Adrenal gland lipids of Fads2 knockout versus wild-type mice, negative ion mode

Fads2 encodes delta-6 fatty acid desaturase, the first and rate-limiting step in making long-chain polyunsaturated fatty acids such as arachidonic acid (20:4) from dietary linoleic acid (18:2). Lipids were extracted from whole adrenal glands of young adult male knockout and wild-type C57BL/6J mice. They were profiled by reversed-phase LC-MS/MS in negative-ion mode.

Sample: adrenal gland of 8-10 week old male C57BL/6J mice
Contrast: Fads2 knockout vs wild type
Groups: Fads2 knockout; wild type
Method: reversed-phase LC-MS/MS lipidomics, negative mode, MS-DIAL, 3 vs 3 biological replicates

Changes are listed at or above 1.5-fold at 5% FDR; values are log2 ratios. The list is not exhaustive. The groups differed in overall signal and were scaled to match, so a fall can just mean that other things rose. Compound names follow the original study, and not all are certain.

Of 577 compounds tested, 33 were higher and 30 lower in “Fads2 knockout” than in “wild type”.

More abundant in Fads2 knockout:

| compound | log2 ratio | consistent replicates |
| --- | --- | --- |
| PI 18:0_20:2 | +4.6 | 3/3 |
| PI 18:0_20:3 | +4.3 | 3/3 |
| LPI 20:3 | +3.6 | 3/3 |
| PE O-20:1_20:3 | +3.1 | 3/3 |
| PE 16:0_20:3 | +2.8 | 3/3 |
| PI 16:0_20:5 | +2.8 | 3/3 |
| PE 18:0_20:3 | +2.7 | 3/3 |
| PE O-16:1/20:3 | +2.7 | 3/3 |
| PI 19:0_20:3 | +2.7 | 3/3 |
| PE 18:1_20:3 | +2.6 | 3/3 |
| PE O-18:1_20:3 | +2.6 | 3/3 |
| PE O-18:2_20:3 | +2.5 | 3/3 |
| PE 18:0_20:5 | +2.5 | 3/3 |
| PE 17:0_20:3 | +2.3 | 3/3 |
| PE 16:0_20:5 | +2.2 | 3/3 |
| PC 18:2_22:6 | +2.2 | 3/3 |
| PI 18:0_20:5 | +2.2 | 3/3 |
| PI 17:0_20:3 | +1.9 | 3/3 |
| PE 18:1_20:5 | +1.8 | 3/3 |
| PE O-18:1_20:5 | +1.8 | 3/3 |
| PS 18:0_20:2 | +1.7 | 3/3 |
| PE 17:0_20:5 | +1.7 | 3/3 |
| PI 18:1_20:5 | +1.7 | 3/3 |
| PI 18:0_22:5 | +1.7 | 3/3 |
| PI 37:5 | +1.6 | 3/3 |
| PE 18:0_20:2 | +1.6 | 3/3 |
| PE O-20:1_20:5 | +1.5 | 3/3 |
| PS 18:0_22:5 | +1.4 | 3/3 |
| PG 22:5_22:5 | +1.4 | 3/3 |
| PI 18:1_22:5 | +1.4 | 3/3 |
| PC 18:1_22:6 | +1.3 | 3/3 |
| PC 18:2_22:5 | +1.3 | 3/3 |
| PE 18:1_18:1 | +1.2 | 3/3 |

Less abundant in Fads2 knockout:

| compound | log2 ratio | consistent replicates |
| --- | --- | --- |
| PC O-16:1/20:4 | -4.1 | 3/3 |
| PC 16:0_20:4 | -3.5 | 3/3 |
| FA 22:4 | -3.4 | 3/3 |
| PC 18:0_20:4 | -3.4 | 3/3 |
| PC 18:0_22:4 | -3.3 | 3/3 |
| LPC 20:4 | -3.2 | 3/3 |
| PC 17:0_20:4 | -2.9 | 3/3 |
| PE O-18:1/20:4 | -2.9 | 3/3 |
| OxPC 16:0_20:4;O3 | -2.8 | 3/3 |
| LPE 22:4 | -2.8 | 3/3 |
| PS 18:0_20:4 | -2.8 | 3/3 |
| PE O-18:0_22:4 | -2.8 | 3/3 |
| PG 20:4_22:6 | -2.7 | 3/3 |
| PE O-16:0_22:4 | -2.6 | 3/3 |
| OxPC 16:0_20:4+2O | -2.6 | 3/3 |
| LPE 20:4 | -2.5 | 3/3 |
| PE O-18:1_22:4 | -2.5 | 3/3 |
| PS 18:0_20:3 | -2.4 | 3/3 |
| PE O-16:1/20:4 | -2.3 | 3/3 |
| FA 20:4 | -2.2 | 3/3 |
| PS 18:0_22:4 | -2.1 | 3/3 |
| PS 16:0_20:4 | -2.1 | 3/3 |
| OxPC 16:0_20:4+1O | -2.1 | 3/3 |
| PE O-17:1/20:4 | -2.0 | 3/3 |
| PG 18:0_20:4 | -2.0 | 3/3 |
| PE 16:0_20:4 | -1.9 | 3/3 |
| PG 16:0_20:4 | -1.7 | 3/3 |
| PC 16:0_18:3 | -1.6 | 3/3 |
| OxPE 18:0_20:4+3O | -1.6 | 3/3 |
| PS 18:1_20:2 | -1.2 | 3/3 |

Species carrying arachidonate (20:4) or adrenate (22:4) fall across PC, PE, PS, PG and lysophospholipids, and so do their oxidized forms. Species carrying 20:2 and most carrying 20:3 rise, most strongly in PI. Without delta-6 desaturation, elongated linoleate (20:2) can be desaturated by the delta-5 enzyme to an unusual 20:3 isomer, which this method cannot distinguish from the usual 20:3.